**ZEAMMB73_Zm00001d047789 (ATP synthase B chain), Zea mays [K7VN08]**

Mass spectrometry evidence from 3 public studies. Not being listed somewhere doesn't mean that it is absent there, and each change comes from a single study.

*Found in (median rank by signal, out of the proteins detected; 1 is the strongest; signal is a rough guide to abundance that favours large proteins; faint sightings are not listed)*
- leaf (Zea mays with Bipolaris maydis): rank 12 of 680 (1 study)
- leaf: rank 530 of 1500 (1 study)

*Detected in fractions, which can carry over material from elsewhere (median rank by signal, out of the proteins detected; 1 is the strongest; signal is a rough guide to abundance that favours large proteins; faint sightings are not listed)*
- leaf, depleted of abundant proteins: rank 420 of 2100 (1 study)

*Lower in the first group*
- RuBisCO-depleted leaf extracts of maize inbred B73; drought (10 days) vs well-watered, in inbred B73: 2.1-fold (n=3)
- leaves of popcorn maize seedlings of the osmotic-tolerant inbred line 1824-2; PEG osmotic stress vs control in tolerant line: 14-fold (n=3)
- leaves of popcorn maize seedlings of the osmotic-sensitive inbred line 1877-3; PEG osmotic stress vs control in sensitive line: 17-fold (n=3)